At1g54780 UPF0603 protein At1g54780, chloroplastic, Arabidopsis thaliana

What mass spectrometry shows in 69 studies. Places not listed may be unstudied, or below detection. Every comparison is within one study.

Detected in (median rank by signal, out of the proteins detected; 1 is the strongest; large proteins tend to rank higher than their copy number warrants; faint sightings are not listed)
whole plant | #210 of 4600 (5 studies, 140 to 1800)
shoot | #230 of 4400 (5 studies, 120 to 400)
rosette | #200 of 2700 (4 studies, 100 to 290)
leaf | #210 of 2300 (16 studies, middle half 110 to 300)
seedling (Arabidopsis thaliana with Actinacidiphila cocklensis) | #320 of 2400 (1 study)
seedling (Arabidopsis thaliana with Actinacidiphila bryophytorum) | #330 of 2400 (1 study)
seedling | #500 of 3800 (20 studies, middle half 290 to 740)
leaf epidermis (Arabidopsis thaliana with Fusarium graminearum) | #490 of 3600 (1 study)
leaf epidermis | #550 of 3700 (1 study)
leaf trichomes | #280 of 940 (1 study)
seed | #700 of 4400 (2 studies, 530 to 880)
dry seed | #940 of 2800 (1 study)
root | #2200 of 4700 (2 studies, 900 to 3400)

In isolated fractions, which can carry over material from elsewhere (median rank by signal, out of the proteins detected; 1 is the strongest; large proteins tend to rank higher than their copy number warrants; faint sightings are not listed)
chloroplasts | #48 of 2000 (2 studies, 42 to 55)
shoot, thylakoids | #59 of 2600 (1 study)
leaf, membranes | #62 of 1500 (1 study)
leaf, chloroplasts | #66 of 1400 (1 study)
leaf, thylakoid membranes | #64 of 1100 (3 studies, 49 to 69)
thylakoid, grana | #42 of 240 (1 study)
leaf, thylakoid BN-PAGE band 3 | #64 of 380 (1 study)
thylakoid, stroma lamellae | #69 of 410 (1 study)
leaf, cell wall | #270 of 2300 (1 study)
leaf, thylakoid BN-PAGE band 2 | #130 of 440 (1 study)
leaf, thylakoid BN-PAGE band 1 | #130 of 460 (1 study)
seed, monosomes | #670 of 6300 (1 study)
seed, polysomes | #770 of 5300 (1 study)
root, plasma membrane | #830 of 4800 (1 study)
inflorescence, nuclei-enriched extract | #840 of 3200 (1 study)

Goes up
Cvi-0 vs Col-0, imbibed seeds, monosomal fraction — seeds of Arabidopsis thaliana accession Cvi-0 vs seeds of Arabidopsis thaliana accession Col-0 — 2.2× (n=3)
24 h white light vs 0 h (etiolated) — whole seedlings of Arabidopsis thaliana Col-0 grown 3 days in the dark — 2.3× (n=3)
48 h white light vs 0 h (etiolated) — whole seedlings of Arabidopsis thaliana Col-0 grown 3 days in the dark — 3.4× (n=3)
72 h white light vs 0 h (etiolated) — whole seedlings of Arabidopsis thaliana Col-0 grown 3 days in the dark — 4.1× (n=3)
96 h white light vs 0 h (etiolated) — whole seedlings of Arabidopsis thaliana Col-0 grown 3 days in the dark — 4.7× (n=3)
light-grown vs dark-grown — Arabidopsis thaliana cell suspension cultures — 4.9× (n=4)

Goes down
combined high light and chilling stress (72 h) vs control conditions, in Col-0 — rosette leaves of Arabidopsis thaliana Col-0 plants — 1.7× (n=3)
imbibed (48 h) vs after-ripened seeds, monosomal fraction — seeds of Arabidopsis thaliana accession Col-0 — 6.8× (n=3)
imbibed (48 h) vs after-ripened seeds, monosomal fraction — seeds of Arabidopsis thaliana accession Cvi-0 — 2.4× (n=3)
gun1-101 clpc1 double mutant (20 days) vs wild type (11 days) — seedlings of Arabidopsis thaliana Col-0 — 2.3× (n=3)
bpg2 mutant with heterozygous uS10c deletion vs wild type — 3-day-old Arabidopsis thaliana seedlings — 2.3× (n=3)
150 mM NaCl for 2 days vs untreated, in Col-0 — seedlings of Arabidopsis thaliana Col-0 — 1.6× (n=3)
rof1 rof2 double mutant vs wild type, both at 22 °C — rof1 rof2 double mutant Arabidopsis thaliana seedlings vs wild-type Arabidopsis thaliana seedlings — 1.8× (n=3)
lincomycin vs untreated, in Col-0 — 6-day-old Arabidopsis thaliana Col-0 seedlings — 70× (n=3)
lincomycin vs untreated, in gun1-102 mutant — 6-day-old Arabidopsis thaliana gun1-102 mutant seedlings — 32× (n=3)
var1-1 mutant vs wild type, under cold stress at 12 °C — whole Arabidopsis thaliana plants — 2.9× (n=3)
proUBQ10::sfGFP-MfnG (OMY-producing) vs wild type — shoots of 14-day-old Arabidopsis thaliana seedlings grown on MS Gelzan plates — 1.8× (n=3)
nitrogen starvation vs control with nitrogen — Arabidopsis thaliana Col-0 plants — 2.6× (n=4)
nitrogen starvation vs control with nitrogen, in atg5 knockout — Arabidopsis thaliana plants — 1.5× (n=4)
nitrogen starvation vs control with nitrogen, in atg7 knockout — Arabidopsis thaliana plants — 2.1× (n=4)
nitrogen starvation vs control with nitrogen, in atg8 nine-gene mutant — Arabidopsis thaliana plants — 1.9× (n=4)

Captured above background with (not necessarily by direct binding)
SWP73B-YFP pull-down vs YFP-only control — anti-GFP pull-downs from three-week-old Arabidopsis thaliana plants — 3.5× (n=6)

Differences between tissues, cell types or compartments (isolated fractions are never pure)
purified trichomes vs trichome-depleted leaf — Arabidopsis thaliana — 11× lower (n=4)